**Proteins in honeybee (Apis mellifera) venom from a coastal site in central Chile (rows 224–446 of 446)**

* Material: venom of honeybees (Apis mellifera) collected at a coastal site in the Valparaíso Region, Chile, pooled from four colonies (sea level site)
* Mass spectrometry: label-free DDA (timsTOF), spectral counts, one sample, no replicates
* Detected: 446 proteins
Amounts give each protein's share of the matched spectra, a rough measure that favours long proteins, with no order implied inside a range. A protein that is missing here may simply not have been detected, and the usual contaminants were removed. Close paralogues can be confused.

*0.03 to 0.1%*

| gene | name |
| --- | --- |
| 100577844 | Uncharacterized protein LOC100577844 isoform X1 |
| 100577847 | Uncharacterized protein LOC100577847 isoform X1 |
| 102656890 | Thioredoxin domain-containing protein 17 |
| 107965838 | Endoribonuclease |
| 406119 | L-gulonate 3-dehydrogenase |
| 406154 | Profilin |
| 408388 | Tubulin alpha chain |
| 408414 | Tropomyosin-1 |
| 408474 | Apyrase isoform X1 |
| 408572 | Transgelin |
| 408987 | Sortilin-related receptor |
| 409236 | ATP synthase subunit O, mitochondrial |
| 409377 | vesicle-fusing ATPase |
| 409451 | Thioredoxin |
| 409481 | ADP-ribosylation factor |
| 409488 | Protein-L-isoaspartate O-methyltransferase |
| 409668 | Proteasome inhibitor PI31 subunit |
| 409849 | Fasciclin-2 isoform X3 |
| 409949 | Agrin |
| 410059 | Citrate synthase |
| 410234 | UDP-glucuronate decarboxylase |
| 410530 | Alkaline phosphatase |
| 411899 | Gram-negative bacteria-binding protein 1-2 precursor |
| 412460 | cystathionine gamma-lyase |
| 412484 | Peptidoglycan-recognition protein |
| 412523 | Out at first protein |
| 413489 | Deoxyribonuclease-2-alpha |
| 551031 | Uncharacterized protein LOC551031 |
| 551176 | Actin, clone 205 |
| 551227 | Myb-like protein I isoform X2 |
| 551250 | Microsomal triglyceride transfer protein large subunit |
| 551268 | phospholipase A1 |
| 551330 | 40S ribosomal protein S3 |
| 551785 | 6-phosphogluconolactonase |
| 551793 | Uncharacterized protein LOC551793 isoform X1 |
| 551859 | Calmodulin |
| 551968 | Aldose reductase |
| 552068 | Protein phosphatase 1L isoform X2 |
| 552398 | Hexosyltransferase |
| 552627 | Cuticular protein 1 precursor |
| 552645 | Mesencephalic astrocyte-derived neurotrophic factor homolog |
| 552722 | Glyoxalase domain-containing protein 4 |
| 677677 | OBP18 |
| 725260 | Uncharacterized protein LOC725260 |
| 725272 | Histone H3 |
| 725498 | Protein mesh |
| 725882 | Uncharacterized protein LOC725882 |
| 725884 | Large ribosomal subunit protein P2 |
| 726353 | Uncharacterized protein LOC726353 isoform X1 |
| 726733 | Cysteine-rich protein 1 |
| 727126 | Uncharacterized protein LOC727126 |
| 727309 | Glutaredoxin-C4 isoform X2 |
| 727390 | Uncharacterized protein LOC727390 isoform X2 |
| Ant | ADP/ATP translocase |
| ARGK | Arginine kinase |
| CSP3 | Antennal-specific protein 3c |
| I1VC85 | Secapin-2 |
| LOC100577163 | Insulin-like growth factor-binding protein complex acid labile subunit |
| LOC100577168 | Uncharacterized protein LOC100577168 |
| LOC100578311 | UMP-CMP kinase |
| LOC102655185 | Uncharacterized protein LOC102655185 isoform X1 |
| LOC102655329 | 14-3-3 protein zeta isoform X1 |
| LOC107965485 | Uncharacterized protein LOC107965485 |
| LOC113219268 | Uncharacterized protein LOC113219268 isoform X1 |
| LOC408568 | Peptidyl-alpha-hydroxyglycine alpha-amidating lyase 1 isoform X4 |
| LOC408583 | Tropomyosin isoform X4 |
| LOC408953 | Peroxidase isoform X3 |
| LOC409026 | Transmembrane emp24 domain-containing protein bai |
| LOC409257 | Uncharacterized protein LOC409257 isoform X1 |
| LOC409278 | Apolipoprotein D |
| LOC409298 | Formylglycine-generating enzyme |
| LOC409307 | Phospholipase A2 |
| LOC409365 | Lysosomal alpha-glucosidase |
| LOC409366 | Integral membrane protein 2 |
| LOC409533 | Annexin |
| LOC409954 | thioredoxin-dependent peroxiredoxin |
| LOC410894 | Chymotrypsin-1 |
| LOC411014 | Malate dehydrogenase |
| LOC411344 | Fasciclin-1 isoform X4 |
| LOC411392 | Protein Red |
| LOC411417 | Uncharacterized protein LOC411417 isoform X2 |
| LOC411864 | Chaoptin |
| LOC412103 | Transport and Golgi organization protein 1 isoform X4 |
| LOC412273 | Probable chitinase 10 isoform X2 |
| LOC413579 | alpha-1,2-Mannosidase |
| LOC413785 | peptidylprolyl isomerase |
| LOC551170 | Uncharacterized protein LOC551170 isoform X3 |
| LOC551688 | Band 7 protein AGAP004871 isoform X4 |
| LOC551882 | Protein dj-1beta |
| LOC552007 | Pyruvate kinase |
| LOC552018 | tRNA (guanine(26)-N(2))-dimethyltransferase |
| LOC552141 | Beta-1,4-N-acetylgalactosaminyltransferase |
| LOC552283 | glutathione transferase |
| LOC552435 | alpha-1,2-Mannosidase |
| LOC552459 | Glycine-rich cell wall structural protein 1 isoform X2 |
| LOC552572 | Eukaryotic translation initiation factor 5A |
| LOC552663 | Pyridoxal kinase |
| LOC552811 | Laccase-5 |
| LOC724933 | Xanthine dehydrogenase |
| LOC724993 | Uncharacterized protein LOC724993 |
| LOC725078 | Uncharacterized protein LOC725078 isoform X1 |
| LOC725169 | Succinate--CoA ligase |
| LOC725287 | Sulfhydryl oxidase |
| LOC725387 | Uncharacterized protein DDB_G0283357 |
| LOC725883 | Guanine nucleotide-binding protein subunit gamma-1 |
| LOC725899 | Alpha-galactosidase |
| LOC726252 | Titin isoform X3 |
| LOC726286 | Uncharacterized protein LOC726286 |
| LOC726429 | Uncharacterized protein LOC726429 |
| LOC726737 | Venom acid phosphatase Acph-1 |
| Mrjp6 | Major royal jelly protein 6 |
| Obp17 | OBP17 |
| P85831 | Prohormone-4 |

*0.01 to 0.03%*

| gene name | name |
| --- | --- |
| 100302106 | Uncharacterized protein LOC100302106 |
| 100576182 | Pupal cuticle protein G1A |
| 100576467 | 14 kDa phosphohistidine phosphatase |
| 100576745 | Leucine-rich repeat-containing protein 26 |
| 406152 | Epoxide hydrolase |
| 408446 | Aconitate hydratase, mitochondrial |
| 408608 | Uncharacterized protein LOC408608 |
| 408951 | 14-3-3 protein epsilon |
| 409201 | palmitoyl-protein hydrolase |
| 409265 | Dolichyl-diphosphooligosaccharide--protein glycosyltransferase subunit STT3A |
| 409552 | 40S ribosomal protein S10 |
| 409728 | 40S ribosomal protein S5 |
| 409809 | T-complex protein 1 subunit beta |
| 410082 | Superoxide dismutase |
| 410121 | Thioredoxin domain-containing protein 11 |
| 410815 | Troponin I isoform X11 |
| 411272 | Acyl-CoA-binding protein |
| 411380 | Large ribosomal subunit protein eL30 |
| 411542 | Signal recognition particle receptor subunit alpha homolog |
| 411765 | Rab GDP dissociation inhibitor |
| 411832 | Translationally-controlled tumor protein homolog |
| 411943 | glutaminyl-peptide cyclotransferase |
| 412232 | Dipeptidyl peptidase 3 |
| 412808 | Aminopeptidase |
| 413167 | Melanotransferrin |
| 413296 | Small ribosomal subunit protein eS1 |
| 413631 | Vanin-like protein 1 |
| 414035 | Lachesin isoform X2 |
| 550715 | Large ribosomal subunit protein uL11 |
| 551107 | Large ribosomal subunit protein uL6 |
| 551211 | Elongation factor 1-gamma |
| 551325 | Voltage-dependent anion-selective channel |
| 551350 | Myotrophin |
| 551644 | Small ribosomal subunit protein uS19 |
| 551749 | LARGE xylosyl- and glucuronyltransferase 1 |
| 551780 | Uncharacterized protein CG3556 isoform X1 |
| 552051 | Dolichyl-diphosphooligosaccharide--protein glycosyltransferase 48 kDa subunit |
| 552115 | peptidylprolyl isomerase |
| 552272 | Small ribosomal subunit protein uS12 |
| 552602 | Transmembrane emp24 domain-containing protein |
| 724477 | Vitamin K-dependent protein C isoform X1 |
| 724531 | Small ribosomal subunit protein eS28 |
| 724633 | Histone H2B |
| 725138 | Copper transport protein ATOX1 |
| 725256 | Cuticular protein 12 precursor |
| 725274 | 3-hydroxyacyl-CoA dehydrogenase type-2 |
| 726013 | Small ribosomal subunit protein uS10 |
| 726632 | Cuticular protein CPF1 precursor |
| 726692 | Histone H3 |
| 727197 | Cuticular protein 2 precursor |
| CSP1 | Chemosensory protein 1 |
| Fabp | FABP-like protein |
| JHBP-1 | Take-out-like carrier protein precursor |
| LOC100577156 | Chitinase-3-like protein 1 |
| LOC100578816 | Uncharacterized protein LOC100578816 |
| LOC102655078 | zonadhesin |
| LOC107964964 | Uncharacterized protein LOC107964964 |
| LOC113218867 | Paramyosin, short form-like |
| LOC408826 | Dystroglycan 1 |
| LOC408875 | Heat shock protein beta-1 isoform X2 |
| LOC408972 | Transgelin |
| LOC409160 | Dihydropteridine reductase |
| LOC409290 | Large ribosomal subunit protein eL14 |
| LOC409334 | Beta-mannosidase |
| LOC409714 | protein-tyrosine-phosphatase |
| LOC409826 | Proteoglycan 4 isoform X2 |
| LOC409881 | Myosin regulatory light chain 2 |
| LOC410369 | receptor protein-tyrosine kinase |
| LOC411607 | 4a-hydroxytetrahydrobiopterin dehydratase |
| LOC411609 | phospholipase A1 |
| LOC411978 | Myrosinase 1 |
| LOC412231 | Trans-1,2-dihydrobenzene-1,2-diol dehydrogenase |
| LOC412536 | Leukocyte elastase inhibitor |
| LOC412612 | Carbohydrate sulfotransferase 4 isoform X1 |
| LOC412799 | Moesin/ezrin/radixin homolog 1 |
| LOC413012 | EH domain-containing protein 3 |
| LOC413980 | CD109 antigen |
| LOC413987 | Polypeptide N-acetylgalactosaminyltransferase |
| LOC414002 | Uncharacterized protein LOC414002 |
| LOC550711 | 60S acidic ribosomal protein P0 |
| LOC551012 | Cation-independent mannose-6-phosphate receptor isoform X1 |
| LOC551276 | Isocitrate dehydrogenase |
| LOC552020 | Neuromodulin isoform X1 |
| LOC552109 | Cytosol aminopeptidase |
| LOC552154 | Uncharacterized protein LOC552154 |
| LOC552227 | Translocon-associated protein subunit delta |
| LOC552249 | Alpha-mannosidase |
| LOC552726 | Small ribosomal subunit protein uS13 |
| LOC552734 | Endoribonuclease |
| LOC552798 | Sodium-coupled neutral amino acid transporter 10 isoform X1 |
| LOC724367 | Protein lethal(2)essential for life |
| LOC724873 | Ras-related protein Rab-7a |
| LOC724890 | Laccase-1 |
| LOC725154 | Serine protease snake isoform X1 |
| LOC725591 | Protein crumbs isoform X2 |
| LOC725646 | N-acetylneuraminate lyase |
| LOC725926 | Collagen alpha-1(IV) chain isoform X2 |
| LOC725960 | Neurofilament heavy polypeptide |
| LOC726552 | Ubiquitin-like protein NEDD8 |
| LOC726872 | LDLR chaperone boca |
| LOC727193 | phospholipase A1 |
| LOC727243 | Uncharacterized protein LOC727243 |
| LOC727622 | Aspartate aminotransferase |
| Obp16 | Odorant binding protein 16 precursor |
| Obp3 | Odorant binding protein 3 isoform X1 |
| P17722 | Defensin-1 |
| Q10416 | Hymenoptaecin |
| Rps14 | 40S ribosomal protein S14 |
| TpnT | Troponin T isoform 1 |
| Y-f | Yellow-f precursor |